# PAG1 (Phosphoprotein membrane anchor with glycosphingolipid microdomains 1) in Sus scrofa

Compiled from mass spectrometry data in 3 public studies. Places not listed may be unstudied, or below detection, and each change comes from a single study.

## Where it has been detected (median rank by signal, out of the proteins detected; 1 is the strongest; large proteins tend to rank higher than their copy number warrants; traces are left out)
* distal colon [rank 2100 of 3200 (1 study)]
* lung [rank 2500 of 4600 (1 study)]
* lung [rank 4200 of 6100 (1 study)]